## V5HV71, Putative neural cell adhesion molecule l1 in Ixodes ricinus

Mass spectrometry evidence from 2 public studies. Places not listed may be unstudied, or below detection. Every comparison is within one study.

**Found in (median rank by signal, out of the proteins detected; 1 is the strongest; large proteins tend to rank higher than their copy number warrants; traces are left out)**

- midgut; rank 620 of 940 (2 studies, 520 to 710)

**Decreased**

- 3 days of feeding vs unfed, in midgut of adult female Ixodes ricinus ticks: quantified only in Unfed (n=3)
- 5 days of feeding vs unfed, in midgut of adult female Ixodes ricinus ticks: quantified only in Unfed (n=3)